JmjC domain-containing protein (PA14_30100) in Pseudomonas aeruginosa

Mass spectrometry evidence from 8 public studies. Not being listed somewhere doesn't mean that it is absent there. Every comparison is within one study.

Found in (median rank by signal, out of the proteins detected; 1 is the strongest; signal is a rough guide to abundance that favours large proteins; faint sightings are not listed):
- cultured cells: rank 1100 of 2600 (7 studies, 340 to 2200)

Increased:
- nutrient-replete growth vs 48 h nitrogen starvation, in Pseudomonas aeruginosa UCBPP-PA14 cells in MOPS minimal medium: 4.1x (n=4)
- 3 h vs 1 h of growth, in Pseudomonas aeruginosa PA14 liquid cultures: 1.5x (n=4)

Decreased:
- 6 h vs 1 h of growth, in Pseudomonas aeruginosa PA14 liquid cultures: 1.6x (n=4)
- 10 h vs 1 h of growth, in Pseudomonas aeruginosa PA14 liquid cultures: 2x (n=4)